**Small molecules identified in wild-type Bacillus cereus AH187 colonies on LB agar**

Wild-type Bacillus cereus strain AH187 was grown as colonies on LB agar for 48 hours. The colonies were then extracted and analysed by liquid chromatography with tandem mass spectrometry. Compounds were named by matching their fragmentation spectra against public spectral libraries. This strain was the reference in a study comparing mutant strains on solid medium.

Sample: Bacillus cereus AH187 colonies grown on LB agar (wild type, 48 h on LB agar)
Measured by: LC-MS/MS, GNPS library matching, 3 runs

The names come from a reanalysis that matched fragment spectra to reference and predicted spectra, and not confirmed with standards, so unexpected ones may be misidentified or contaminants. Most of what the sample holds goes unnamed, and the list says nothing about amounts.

C10:0 N-Acyl arginine  found in 3 of 3 runs
C10:0 N-Acyl tyrosine  found in 3 of 3 runs
cyclo(Tyr-Pro)  found in 3 of 3 runs
Kynurenine  found in 3 of 3 runs
Trp-C8:0  found in 3 of 3 runs
Tyr-C8:0  found in 3 of 3 runs
Arginine hexanoyl conjugate  found in 2 of 3 runs
N-Acetylphenylalanine  found in 2 of 3 runs

Many of the matches are N-acyl amino acids, in which a medium-length fatty acid (C6 to C10) is attached to arginine, tyrosine or tryptophan; bacteria are known to make lipoamino acids of this kind. Cyclo(Tyr-Pro), a diketopiperazine widely reported from bacterial cultures, was also matched. LB agar is rich in peptone and yeast extract, so some small amino acid derivatives may come from the medium rather than the cells, and all names are putative library matches.